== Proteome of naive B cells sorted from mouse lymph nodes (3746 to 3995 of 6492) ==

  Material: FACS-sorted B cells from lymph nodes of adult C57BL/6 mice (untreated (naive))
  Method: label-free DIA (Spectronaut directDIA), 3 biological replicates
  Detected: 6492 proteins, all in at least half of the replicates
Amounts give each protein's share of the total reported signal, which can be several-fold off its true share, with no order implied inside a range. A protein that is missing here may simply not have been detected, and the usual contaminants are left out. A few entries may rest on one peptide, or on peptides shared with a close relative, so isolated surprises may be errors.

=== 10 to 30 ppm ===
  Aamp (J3Angio-associated migratory protein)
  Actr8 (Actin-related protein 8)
  Akap10 (A-kinase anchor protein 10, mitochondrial)
  Ampd3 (AMP deaminase 3)
  Arid3a (AT-rich interactive domain-containing protein 3A)
  Atg5 (Autophagy protein 5)
  Atp6ap2 (Renin receptor)
  Bcap29 (B-cell receptor-associated protein 29)
  Bcl7c (B-cell CLL/lymphoma 7 protein family member C)
  Card6 (E9Caspase recruitment domain family, member 6)
  Casp2 (Caspase-2)
  Ccdc90b (Coiled-coil domain-containing protein 90B, mitochondrial)
  Ceacam1 (Cell adhesion molecule CEACAM1)
  Ces1d (Carboxylesterase 1D)
  Clybl (Citramalyl-CoA lyase, mitochondrial)
  Cmtm7 (CKLF-like MARVEL transmembrane domain-containing protein 7)
  Cog4 (Conserved oligomeric Golgi complex subunit 4)
  Coq8a (Atypical kinase COQ8A, mitochondrial)
  Crat (Carnitine O-acetyltransferase)
  Crk (Adapter molecule crk)
  Crtc2 (CREB-regulated transcription coactivator 2)
  Csnk1g3 (Casein kinase I isoform gamma-3)
  Cxxc5 (CXXC-type zinc finger protein 5)
  Dmac1 (Distal membrane-arm assembly complex protein 1)
  Dnajc5 (DnaJ homolog subfamily C member 5)
  Dynll2 (Dynein light chain 2, cytoplasmic)
  Ehbp1l1 (EH domain-binding protein 1-like protein 1)
  Ergic1 (Endoplasmic reticulum-Golgi intermediate compartment protein 1)
  Etnk1 (Ethanolamine kinase 1)
  Ezh1 (Histone-lysine N-methyltransferase EZH1)
  Fcgrt (IgG receptor FcRn large subunit p51)
  Gfer (FAD-linked sulfhydryl oxidase ALR)
  Golgb1 (B2Golgb1 protein)
  Hacd2 (Very-long-chain (3R)-3-hydroxyacyl-CoA dehydratase 2)
  Hint2 (Adenosine 5'-monophosphoramidase HINT2)
  Hscb (Iron-sulfur cluster co-chaperone protein HscB)
  Ifit2 (Interferon-induced protein with tetratricopeptide repeats 2)
  Inpp5b (Type II inositol 1,4,5-trisphosphate 5-phosphatase)
  Jak3 (Tyrosine-protein kinase JAK3)
  Jmjd1c (Probable JmjC domain-containing histone demethylation protein 2C)
  Kat2a (Histone acetyltransferase KAT2A)
  Kif13b (A0A286Kinesin family member 13B)
  Kyat3 (Kynurenine--oxoglutarate transaminase 3)
  Lamtor3 (Ragulator complex protein LAMTOR3)
  Limk2 (LIM domain kinase 2)
  Lmf2 (Lipase maturation factor 2)
  Lpp (Lipoma-preferred partner homolog)
  Lztfl1 (Leucine zipper transcription factor-like protein 1)
  Mcu (Calcium uniporter protein, mitochondrial)
  Mcur1 (Mitochondrial calcium uniporter regulator 1)
  Med19 (Mediator of RNA polymerase II transcription subunit 19)
  Mettl14 (N(6)-adenosine-methyltransferase non-catalytic subunit METTL14)
  Mrpl13 (Large ribosomal subunit protein uL13m)
  Mrpl22 (Large ribosomal subunit protein uL22m)
  Mrpl45 (Large ribosomal subunit protein mL45)
  Mtco1 (Cytochrome c oxidase subunit 1)
  Mtm1 (Myotubularin)
  Mtmr1 (Phosphatidylinositol-3-phosphate phosphatase MTMR1)
  Naa40 (N-alpha-acetyltransferase 40)
  Naglu (Naglu)
  Ndc1 (Nucleoporin NDC1)
  Ndufaf3 (NADH dehydrogenase [ubiquinone] 1 alpha subcomplex assembly factor 3)
  Nfatc3 (Nuclear factor of activated T-cells, cytoplasmic 3)
  Patl1 (Protein PAT1 homolog 1)
  Paxip1 (PAX-interacting protein 1)
  Pfdn4 (E9Q6Prefoldin subunit 4)
  Pggt1b (Geranylgeranyl transferase type-1 subunit beta)
  Pih1d1 (PIH1 domain-containing protein 1)
  Polr3a (B2DNA-directed RNA polymerase subunit)
  Pom121 (Nuclear envelope pore membrane protein POM 121)
  Prcc (Q9Papillary Renal Cell carcinoma (Translocation-associated))
  Prr12 (Proline-rich protein 12)
  Q8VE95 (UPF0598 protein C8orf82 homolog)
  Qtrt2 (Queuine tRNA-ribosyltransferase accessory subunit 2)
  Recql5 (ATP-dependent DNA helicase Q5)
  Rhot2 (Mitochondrial Rho GTPase 2)
  Riok1 (Serine/threonine-protein kinase RIO1)
  Riox1 (Ribosomal oxygenase 1)
  Ripk2 (Receptor-interacting serine/threonine-protein kinase 2)
  Rmdn3 (Regulator of microtubule dynamics protein 3)
  Rprd1a (Regulation of nuclear pre-mRNA domain-containing protein 1A)
  Rps6kb2 (Ribosomal protein S6 kinase beta-2)
  Rubcnl (Protein associated with UVRAG as autophagy enhancer)
  Sbno2 (Protein strawberry notch homolog 2)
  Scfd2 (Sec1 family domain-containing protein 2)
  Sdcbp (Syntenin-1)
  Slc39a7 (Zinc transporter SLC39A7)
  Spg7 (Mitochondrial inner membrane m-AAA protease component paraplegin)
  Srp19 (Signal recognition particle 19 kDa protein)
  Stn1 (CST complex subunit STN1)
  Sun1 (SUN domain-containing protein 1)
  Tab1 (TGF-beta-activated kinase 1 and MAP3K7-binding protein 1)
  Taf5l (TAF5-like RNA polymerase II p300/CBP-associated factor-associated factor 65 kDa subunit 5L)
  Taf9 (Transcription initiation factor TFIID subunit 9)
  Tbc1d8b (TBC1 domain family member 8B)
  Timm23 (Mitochondrial import inner membrane translocase subunit Tim23)
  Tma16 (Translation machinery-associated protein 16)
  Tmem106b (Transmembrane protein 106B)
  Tnip1 (TNFAIP3-interacting protein 1)
  Top3b (DNA topoisomerase 3-beta-1)
  Tor1b (Torsin-1B)
  Tpp1 (Tripeptidyl-peptidase 1)
  Trappc10 (Trafficking protein particle complex subunit 10)
  Twf1 (Twinfilin-1)
  Txnl4a (Thioredoxin-like protein 4A)
  Ube2h (Ubiquitin-conjugating enzyme E2 H)
  Ubr7 (Putative E3 ubiquitin-protein ligase UBR7)
  Unk (RING finger protein unkempt homolog)
  Usf2 (Upstream stimulatory factor 2)
  Vps8 (Vacuolar protein sorting-associated protein 8 homolog)
  Wac (WW domain-containing adapter protein with coiled-coil)
  Zfp62 (Zinc finger protein 62)
  Zmat2 (Zinc finger matrin-type protein 2)
  Znf740 (Zinc finger protein 740)

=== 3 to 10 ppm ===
  Abhd6 (Monoacylglycerol lipase ABHD6)
  Akap9 (A-kinase anchor protein 9)
  Ap5b1 (AP-5 complex subunit beta-1)
  Apoo (MICOS complex subunit Mic26)
  Arhgap18 (Rho GTPase-activating protein 18)
  Armc1 (Armadillo repeat-containing protein 1)
  Atp6ap1 (V-type proton ATPase subunit S1)
  Atp6v1f (V-type proton ATPase subunit F)
  Baz2a (Bromodomain adjacent to zinc finger domain protein 2A)
  Bcl2 (Apoptosis regulator Bcl-2)
  Bicra (BRD4-interacting chromatin-remodeling complex-associated protein)
  Ccdc86 (Coiled-coil domain-containing protein 86)
  Ccdc88b (Coiled-coil domain-containing protein 88B)
  Cd53 (Leukocyte surface antigen CD53)
  Cdk12 (Cyclin-dependent kinase 12)
  Cenpa (Histone H3-like centromeric protein A)
  Cep43 (Centrosomal protein 43)
  Chst3 (Carbohydrate sulfotransferase 3)
  Clk3 (Dual specificity protein kinase CLK3)
  Cnot11 (CCR4-NOT transcription complex subunit 11)
  Commd10 (COMM domain-containing protein 10)
  Commd2 (COMM domain-containing protein 2)
  Commd4 (COMM domain-containing protein 4)
  Cux1 (Homeobox protein cut-like 1)
  Cwf19l2 (CWF19-like protein 2)
  Cyth4 (Cytohesin-4)
  Dars2 (Aspartate--tRNA ligase, mitochondrial)
  Dcaf5 (DDB1- and CUL4-associated factor 5)
  Dennd4a (E9Q8DENN/MADD domain containing 4A)
  Dhx35 (A2RNA helicase)
  Dnajc10 (DnaJ homolog subfamily C member 10)
  Dph2 (2-(3-amino-3-carboxypropyl)histidine synthase subunit 2)
  Dpy19l1 (Protein C-mannosyl-transferase DPY19L1)
  Dut (Deoxyuridine 5'-triphosphate nucleotidohydrolase)
  Ears2 (Nondiscriminating glutamyl-tRNA synthetase EARS2, mitochondrial)
  Echdc1 (Ethylmalonyl-CoA decarboxylase)
  Eif1ad (Probable RNA-binding protein EIF1AD)
  Emc3 (ER membrane protein complex subunit 3)
  Emc7 (Endoplasmic reticulum membrane protein complex subunit 7)
  Fam133b (Protein FAM133B)
  Fbxo38 (F-box only protein 38)
  Fcf1 (rRNA-processing protein FCF1 homolog)
  Fig4 (Polyphosphoinositide phosphatase)
  Fmo5 (Flavin-containing monooxygenase 5)
  Gbp5 (Guanylate-binding protein 5)
  Gcc1 (GRIP and coiled-coil domain-containing protein 1)
  Gcc2 (GRIP and coiled-coil domain-containing protein 2)
  Gnl3l (Guanine nucleotide-binding protein-like 3-like protein)
  Gstz1 (Maleylacetoacetate isomerase)
  Gusb (Beta-glucuronidase)
  H3-5 (Histone H3.3C)
  Hmg20a (High mobility group protein 20A)
  Hsf1 (Heat shock factor protein 1)
  Igfbp2 (Insulin-like growth factor-binding protein 2)
  Irak2 (Interleukin-1 receptor-associated kinase-like 2)
  Iscu (Iron-sulfur cluster assembly enzyme ISCU)
  Kdsr (3-ketodihydrosphingosine reductase)
  Klf13 (Krueppel-like factor 13)
  Kti12 (Protein KTI12 homolog)
  Larp4 (La-related protein 4)
  Lgals3 (Galectin-3)
  Lyst (Lysosomal-trafficking regulator)
  Map2k6 (Dual specificity mitogen-activated protein kinase kinase 6)
  Mapk12 (Mitogen-activated protein kinase 12)
  Mef2d (Myocyte-specific enhancer factor 2D)
  Mink1 (Misshapen-like kinase 1)
  Mpg (DNA-3-methyladenine glycosylase)
  Mrpl14 (Large ribosomal subunit protein uL14m)
  Mrpl16 (Large ribosomal subunit protein uL16m)
  Mrpl38 (Large ribosomal subunit protein mL38)
  Mrpl58 (Large ribosomal subunit protein mL62)
  Mrps35 (Small ribosomal subunit protein mS35)
  Nabp1 (SOSS complex subunit B2)
  Nfkbia (NF-kappa-B inhibitor alpha)
  Ngdn (Neuroguidin)
  Nhej1 (Non-homologous end-joining factor 1)
  Nlrc4 (NLR family CARD domain-containing protein 4)
  Nob1 (RNA-binding protein NOB1)
  Nrde2 (Nuclear exosome regulator NRDE2)
  Nsrp1 (Nuclear speckle splicing regulatory protein 1)
  Odr4 (Protein odr-4 homolog)
  P01750 (Ig heavy chain V region 102)
  P18528 (Ig heavy chain V region 6.96)
  Pacc1 (Proton-activated chloride channel)
  Pakap (PALM2-AKAP2 fusion protein)
  Parp10 (Protein mono-ADP-ribosyltransferase PARP10)
  Parp4 (Protein mono-ADP-ribosyltransferase PARP4)
  Pcm1 (Pericentriolar material 1 protein)
  Pigu (GPI-anchor transamidase component PIGU)
  Plekho1 (Pleckstrin homology domain-containing family O member 1)
  Pnpo (Pyridoxine-5'-phosphate oxidase)
  Pola2 (DNA polymerase alpha subunit B)
  Polr3b (DNA-directed RNA polymerase III subunit RPC2)
  Pot1 (Protection of telomeres protein 1)
  Prkab1 (5'-AMP-activated protein kinase subunit beta-1)
  Pus7l (Pseudouridylate synthase PUS7L)
  Q80WR5 (UPF0688 protein C1orf174 homolog)
  Qtrt1 (Queuine tRNA-ribosyltransferase catalytic subunit 1)
  Ralgapb (Ral GTPase-activating protein subunit beta)
  Ranbp10 (Ran-binding protein 10)
  Rbm12b2 (RNA-binding protein 12B-B)
  Rhoh (Rho-related GTP-binding protein RhoH)
  Runx3 (Runt-related transcription factor 3)
  Sh3bp2 (SH3 domain-binding protein 2)
  Slamf1 (Signaling lymphocytic activation molecule)
  Slamf6 (SLAM family member 6)
  Smap1 (Stromal membrane-associated protein 1)
  Smug1 (Single-strand selective monofunctional uracil DNA glycosylase)
  Snx15 (Sorting nexin-15)
  Sord (Sorbitol dehydrogenase)
  Synj2bp (Synaptojanin-2-binding protein)
  Syvn1 (E3 ubiquitin-protein ligase synoviolin)
  Taf8 (Transcription initiation factor TFIID subunit 8)
  Thada (tRNA (32-2'-O)-methyltransferase regulator THADA)
  Thbs1 (Thrombospondin-1)
  Timm9 (Mitochondrial import inner membrane translocase subunit Tim9)
  Tmem168 (Transmembrane protein 168)
  Tmem87a (Transmembrane protein 87A)
  Trip11 (E9Thyroid hormone receptor interactor 11)
  Trmt11 (tRNA (guanine(10)-N(2))-methyltransferase TRMT11)
  Ttf1 (Transcription termination factor 1)
  Uaca (Uveal autoantigen with coiled-coil domains and ankyrin repeats)
  Ube2e1 (Ubiquitin-conjugating enzyme E2 E1)
  Upf3b (Q3UPF3 regulator of nonsense transcripts homolog B (yeast))
  Use1 (Vesicle transport protein USE1)
  Wars2 (Tryptophan--tRNA ligase, mitochondrial)
  Washc3 (WASH complex subunit 3)
  Wdr24 (GATOR2 complex protein WDR24)
  Wwp2 (NEDD4-like E3 ubiquitin-protein ligase WWP2)
  Yeats4 (YEATS domain-containing protein 4)
  Yju2 (Splicing factor YJU2)
  Ythdc2 (3'-5' RNA helicase YTHDC2)
  Zbtb14 (Zinc finger and BTB domain-containing protein 14)
  Zgpat (Zinc finger CCCH-type with G patch domain-containing protein)
  Znf32 (Zinc finger protein 32)
  Znf800 (Zinc finger protein 800)